# Equus caballus ZPR1 (ZPR1 zinc finger)

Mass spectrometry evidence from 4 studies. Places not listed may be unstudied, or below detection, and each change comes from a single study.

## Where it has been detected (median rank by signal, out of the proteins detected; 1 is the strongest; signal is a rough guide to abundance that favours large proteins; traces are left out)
* superficial digital flexor tendon; #660 of 4600 (1 study)
* common digital extensor tendon; #640 of 3800 (1 study)
* deep digital flexor tendon; #680 of 3900 (1 study)
* myofibroblasts; #1500 of 3200 (1 study)
* left atrium; #1900 of 3800 (2 studies, 760 to 3000)
* left ventricle; #1800 of 3600 (2 studies, 660 to 3000)
* right atrium; #2300 of 3900 (2 studies, 1400 to 3200)
* right ventricle; #3200 of 4600 (1 study)